**Obg-like ATPase 1 (CHLRE_02g104900v5) in Chlamydomonas reinhardtii**

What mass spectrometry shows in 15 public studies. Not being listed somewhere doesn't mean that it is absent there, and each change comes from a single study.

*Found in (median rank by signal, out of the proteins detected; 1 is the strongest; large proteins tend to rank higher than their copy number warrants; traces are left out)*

cultured cells	no. 430 of 2600 (12 studies, middle half 400 to 620)

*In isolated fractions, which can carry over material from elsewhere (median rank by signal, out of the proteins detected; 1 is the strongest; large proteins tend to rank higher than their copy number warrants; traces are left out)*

cultured cells, membranes	no. 170 of 1800 (1 study)
cilia	no. 300 of 1100 (1 study)
cultured cells, thylakoids	no. 610 of 2200 (1 study)